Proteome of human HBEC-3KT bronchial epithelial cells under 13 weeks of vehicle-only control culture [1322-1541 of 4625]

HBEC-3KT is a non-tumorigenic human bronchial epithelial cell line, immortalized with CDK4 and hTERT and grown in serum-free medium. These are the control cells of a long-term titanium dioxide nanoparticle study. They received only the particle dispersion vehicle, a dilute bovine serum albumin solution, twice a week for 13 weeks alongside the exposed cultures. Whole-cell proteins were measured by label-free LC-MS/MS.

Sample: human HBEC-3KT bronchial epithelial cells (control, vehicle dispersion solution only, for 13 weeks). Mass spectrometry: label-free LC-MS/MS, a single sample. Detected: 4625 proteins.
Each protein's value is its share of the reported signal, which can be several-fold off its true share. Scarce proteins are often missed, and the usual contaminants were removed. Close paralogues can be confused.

1322. ELAC2 [Q9BQ52]	74 ppm
1323. SNRNP40 [Q96DI7]	74 ppm
1324. PFDN1 [O60925]	74 ppm
1325. NLRP2 [Q9NX02]	74 ppm
1326. GSTK1 [Q9Y2Q3]	74 ppm
1327. U2SURP [O15042]	73 ppm
1328. NAA50 [Q9GZZ1]	73 ppm
1329. ASPH [Q12797]	73 ppm
1330. CSNK2B [P67870]	73 ppm
1331. PRKAR1A [P10644]	73 ppm
1332. TXLNA [P40222]	73 ppm
1333. SMU1 [Q2TAY7]	73 ppm
1334. EIF4B [P23588]	73 ppm
1335. IKBIP [Q70UQ0]	73 ppm
1336. S100A13 [Q99584]	73 ppm
1337. GNPNAT1 [Q96EK6]	73 ppm
1338. ANP32E [Q9BTT0]	73 ppm
1339. MPHOSPH10 [O00566]	73 ppm
1340. CRK [P46108]	72 ppm
1341. DCTPP1 [Q9H773]	72 ppm
1342. TXNDC12 [O95881]	72 ppm
1343. SSR4 [P51571]	72 ppm
1344. SAE1 [Q9UBE0]	72 ppm
1345. SLC25A11 [Q02978]	72 ppm
1346. OCIAD2 [Q56VL3]	72 ppm
1347. NAPRT [Q6XQN6]	72 ppm
1348. ARPC1A [Q92747]	72 ppm
1349. PGAM5 [Q96HS1]	72 ppm
1350. PSPC1 [Q8WXF1]	72 ppm
1351. MAPK13 [O15264]	72 ppm
1352. SRPRB [Q9Y5M8]	72 ppm
1353. UBA3 [Q8TBC4]	72 ppm
1354. SNX3 [O60493]	72 ppm
1355. BYSL [Q13895]	72 ppm
1356. CHMP4B [Q9H444]	71 ppm
1357. CNOT1 [A5YKK6]	71 ppm
1358. PTPN12 [Q05209]	71 ppm
1359. UROD [P06132]	71 ppm
1360. HCFC1 [P51610]	71 ppm
1361. TASOR [Q9UK61]	71 ppm
1362. PPME1 [Q9Y570]	71 ppm
1363. DIS3 [Q9Y2L1]	71 ppm
1364. PSMB7 [Q99436]	71 ppm
1365. MOGS [Q13724]	70 ppm
1366. ABCD3 [P28288]	70 ppm
1367. MVK [Q03426]	70 ppm
1368. UBE2M [P61081]	70 ppm
1369. RO60 [P10155]	70 ppm
1370. ZC3H15 [Q8WU90]	70 ppm
1371. HSDL2 [Q6YN16]	70 ppm
1372. SMARCC1 [Q92922]	70 ppm
1373. SQSTM1 [Q13501]	70 ppm
1374. CYB5R1 [Q9UHQ9]	70 ppm
1375. COPS5 [Q92905]	69 ppm
1376. AHCYL1 [O43865]	69 ppm
1377. GSK3B [P49841]	69 ppm
1378. ATP5MK [Q96IX5]	69 ppm
1379. EMC1 [Q8N766]	69 ppm
1380. SLC25A24 [Q6NUK1]	69 ppm
1381. MICALL1 [Q8N3F8]	69 ppm
1382. YTHDC2 [Q9H6S0]	69 ppm
1383. FAT1 [Q14517]	68 ppm
1384. PPP6C [O00743]	68 ppm
1385. ARFIP1 [P53367]	68 ppm
1386. PAFAH1B3 [Q15102]	68 ppm
1387. BAX [Q07812]	68 ppm
1388. FAT2 [Q9NYQ8]	68 ppm
1389. TOP2B [Q02880]	68 ppm
1390. RDX [P35241]	67 ppm
1391. VPS28 [Q9UK41]	67 ppm
1392. HMGA1 [P17096]	67 ppm
1393. CPSF6 [Q16630]	67 ppm
1394. SRRM1 [Q8IYB3]	67 ppm
1395. GFM1 [Q96RP9]	67 ppm
1396. PCYOX1 [Q9UHG3]	67 ppm
1397. HBS1L [Q9Y450]	67 ppm
1398. CAB39 [Q9Y376]	67 ppm
1399. F3 [P13726]	67 ppm
1400. POLR1C [O15160]	67 ppm
1401. RAB10 [P61026]	67 ppm
1402. LGALS3BP [Q08380]	67 ppm
1403. RAB3GAP1 [Q15042]	66 ppm
1404. EPB41L2 [O43491]	66 ppm
1405. GOLGB1 [Q14789]	66 ppm
1406. NAXE [Q8NCW5]	66 ppm
1407. CHCHD2/CHCHD2P9 [Q9Y6H1]	66 ppm
1408. PIR [O00625]	66 ppm
1409. RPL22L1 [Q6P5R6]	66 ppm
1410. SEC22B [O75396]	66 ppm
1411. IDE [P14735]	66 ppm
1412. ARID1A [O14497]	66 ppm
1413. RNPS1 [Q15287]	66 ppm
1414. PIN1 [Q13526]	66 ppm
1415. PYM1 [Q9BRP8]	66 ppm
1416. PPP2R5D [Q14738]	66 ppm
1417. CDC42 [P60953]	66 ppm
1418. FTSJ3 [Q8IY81]	66 ppm
1419. FAM98B [Q52LJ0]	66 ppm
1420. PBDC1 [Q9BVG4]	66 ppm
1421. LPP [Q93052]	66 ppm
1422. GRWD1 [Q9BQ67]	66 ppm
1423. SUCLA2 [Q9P2R7]	66 ppm
1424. EEF1E1 [O43324]	66 ppm
1425. PNPT1 [Q8TCS8]	65 ppm
1426. COL7A1 [Q02388]	65 ppm
1427. WDR43 [Q15061]	65 ppm
1428. DDX27 [Q96GQ7]	65 ppm
1429. GIPC1 [O14908]	65 ppm
1430. RUFY1 [Q96T51]	65 ppm
1431. RABGGTA [Q92696]	65 ppm
1432. XPOT [O43592]	65 ppm
1433. SSR1 [P43307]	65 ppm
1434. ATP6V1G1 [O75348]	65 ppm
1435. TACSTD2 [P09758]	65 ppm
1436. POR [P16435]	65 ppm
1437. RRP1B [Q14684]	65 ppm
1438. AP1M1 [Q9BXS5]	64 ppm
1439. ATP1B1 [P05026]	64 ppm
1440. HSD17B12 [Q53GQ0]	64 ppm
1441. RPA2 [P15927]	64 ppm
1442. BAIAP2 [Q9UQB8]	64 ppm
1443. SCRIB [Q14160]	64 ppm
1444. REEP5 [Q00765]	64 ppm
1445. ME2 [P23368]	64 ppm
1446. NUP153 [P49790]	64 ppm
1447. ACP1 [P24666]	64 ppm
1448. DENR [O43583]	63 ppm
1449. MEAK7 [Q6P9B6]	63 ppm
1450. TMEM43 [Q9BTV4]	63 ppm
1451. DNAJC3 [Q13217]	63 ppm
1452. NOLC1 [Q14978]	63 ppm
1453. PSMD10 [O75832]	63 ppm
1454. SRC [P12931]	63 ppm
1455. DYNLRB1/DYNLRB2 [Q9NP97]	63 ppm
1456. TIMM10B [Q9Y5J6]	63 ppm
1457. CLPX [O76031]	62 ppm
1458. PPP6R3 [Q5H9R7]	62 ppm
1459. SRPK1 [Q96SB4]	62 ppm
1460. MAN2A1 [Q16706]	62 ppm
1461. CYB5B [O43169]	62 ppm
1462. LIMS1 [P48059]	62 ppm
1463. NUP107 [P57740]	62 ppm
1464. PPID [Q08752]	62 ppm
1465. MYH14 [Q7Z406]	61 ppm
1466. TBL3 [Q12788]	61 ppm
1467. DKC1 [O60832]	61 ppm
1468. VRK1 [Q99986]	61 ppm
1469. CCDC30 [Q5VVM6]	61 ppm
1470. MOV10 [Q9HCE1]	61 ppm
1471. NDUFS2 [O75306]	61 ppm
1472. MRTO4 [Q9UKD2]	61 ppm
1473. ARHGEF1 [Q92888]	61 ppm
1474. SUPT5H [O00267]	61 ppm
1475. MESD [Q14696]	61 ppm
1476. TRMT112 [Q9UI30]	61 ppm
1477. PPP1R7 [Q15435]	61 ppm
1478. EML4 [Q9HC35]	60 ppm
1479. AP3M1 [Q9Y2T2]	60 ppm
1480. DARS2 [Q6PI48]	60 ppm
1481. CCAR1 [Q8IX12]	60 ppm
1482. BLM [P54132]	60 ppm
1483. CLPTM1 [O96005]	60 ppm
1484. PACSIN2 [Q9UNF0]	60 ppm
1485. TNC [P24821]	60 ppm
1486. TCERG1 [O14776]	60 ppm
1487. PHF5A [Q7RTV0]	60 ppm
1488. DNAJC5 [Q9H3Z4]	60 ppm
1489. DNAJC8 [O75937]	60 ppm
1490. DDX39A [O00148]	60 ppm
1491. PAIP1 [Q9H074]	60 ppm
1492. CNBP [P62633]	60 ppm
1493. NDUFAF2 [Q8N183]	59 ppm
1494. NUP50 [Q9UKX7]	59 ppm
1495. TRAPPC3 [O43617]	59 ppm
1496. TCEA1 [P23193]	59 ppm
1497. SMARCA4 [P51532]	59 ppm
1498. TIGAR [Q9NQ88]	59 ppm
1499. PDLIM2 [Q96JY6]	59 ppm
1500. DDX23 [Q9BUQ8]	59 ppm
1501. MPST [P25325]	59 ppm
1502. TIMM44 [O43615]	59 ppm
1503. ARF6 [P62330]	59 ppm
1504. CSTF1 [Q05048]	59 ppm
1505. MCCC2 [Q9HCC0]	59 ppm
1506. HDAC1 [Q13547]	59 ppm
1507. POFUT1 [Q9H488]	59 ppm
1508. PLOD1 [Q02809]	59 ppm
1509. PMM2 [O15305]	59 ppm
1510. TFPI2 [P48307]	59 ppm
1511. YTHDF3 [Q7Z739]	59 ppm
1512. MYDGF [Q969H8]	58 ppm
1513. SULT1A1/SULT1A2 [P50225]	58 ppm
1514. CNPY2 [Q9Y2B0]	58 ppm
1515. LAMTOR1 [Q6IAA8]	58 ppm
1516. STXBP2 [Q15833]	58 ppm
1517. PSMB8 [P28062]	58 ppm
1518. ARL3 [P36405]	58 ppm
1519. PRPF4 [O43172]	58 ppm
1520. SPINT1 [O43278]	58 ppm
1521. HP1BP3 [Q5SSJ5]	58 ppm
1522. AGFG1 [P52594]	58 ppm
1523. MMS19 [Q96T76]	58 ppm
1524. CCDC6 [Q16204]	58 ppm
1525. HSPBP1 [Q9NZL4]	57 ppm
1526. MRPS7 [Q9Y2R9]	57 ppm
1527. F11R [Q9Y624]	57 ppm
1528. SEC23IP [Q9Y6Y8]	57 ppm
1529. UFL1 [O94874]	57 ppm
1530. ADI1 [Q9BV57]	57 ppm
1531. RANBP9 [Q96S59]	57 ppm
1532. PGRMC2 [O15173]	57 ppm
1533. VPS29 [Q9UBQ0]	57 ppm
1534. SNX5 [Q9Y5X3]	57 ppm
1535. SCD [O00767]	56 ppm
1536. EMC3 [Q9P0I2]	56 ppm
1537. NOC4L [Q9BVI4]	56 ppm
1538. RRP9 [O43818]	56 ppm
1539. CA2 [P00918]	56 ppm
1540. ELP1 [O95163]	56 ppm
1541. NHP2 [Q9NX24]	56 ppm